Chlorocebus sabaeus MFN2 (Mitofusin 2)

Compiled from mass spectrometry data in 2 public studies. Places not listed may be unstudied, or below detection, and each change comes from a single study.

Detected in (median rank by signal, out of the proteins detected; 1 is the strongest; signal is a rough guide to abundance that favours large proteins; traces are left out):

  Vero E6 cells: no. 2800 of 6100 (1 study)
  Vero E6 cells (Chlorocebus sabaeus with Severe acute respiratory syndrome coronavirus 2): no. 3300 of 6100 (1 study)
  COS-7 cells: no. 4000 of 7900 (1 study)